ZMO0488, Lipoprotein in Zymomonas mobilis

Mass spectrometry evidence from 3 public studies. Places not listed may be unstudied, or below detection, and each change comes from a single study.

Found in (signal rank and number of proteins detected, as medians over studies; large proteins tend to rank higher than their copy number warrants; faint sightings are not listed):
* cultured cells  no. 940 of 1600 (1 study)

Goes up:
* 100% hydrolysate vs minimal medium — Zymomonas mobilis ZM4 cultures grown anaerobically — 1.5-fold (n=3)

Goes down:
* cellobiose-adapted growth vs glucose growth — extracellular fraction (culture supernatant) of Zymomonas mobilis ZM4 expressing Caulobacter crescentus glycosyl hydrolase GH3 — 2.8-fold (n=3)